## CELE_F54C9.3 Ovule protein in Caenorhabditis elegans [Q20753]

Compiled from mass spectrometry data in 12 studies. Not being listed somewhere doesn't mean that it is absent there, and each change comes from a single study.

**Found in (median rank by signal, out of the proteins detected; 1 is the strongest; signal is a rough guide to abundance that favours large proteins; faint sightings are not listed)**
• intestine; #1400 of 2100 (1 study)
• whole body; #2500 of 4900 (4 studies, 1100 to 3300)
• whole organism; #2500 of 4500 (3 studies, 1400 to 2700)
• whole animal; #2900 of 4300 (3 studies, 1200 to 2900)

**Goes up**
• UV-B (60 mJ/cm2, 6 h) vs mock treatment [whole L1 larvae of Caenorhabditis elegans (wild type N2)]: 3.1-fold (n=5)
• UV-B (60 mJ/cm2, 6 h) vs mock treatment [whole L1 larvae of Caenorhabditis elegans lin-52(n771) mutants]: 2.7-fold (n=5)
• day 5 vs day 1 of adulthood, wild type [whole adult C. elegans worms]: 1.7-fold (n=4)

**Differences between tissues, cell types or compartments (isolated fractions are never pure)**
• gonad vs intestine, single-worm tissue [Caenorhabditis elegans]: 2.3-fold lower (n=6)
• gonad vs intestine, tissue pooled from five worms [Caenorhabditis elegans]: 6.1-fold lower (n=4)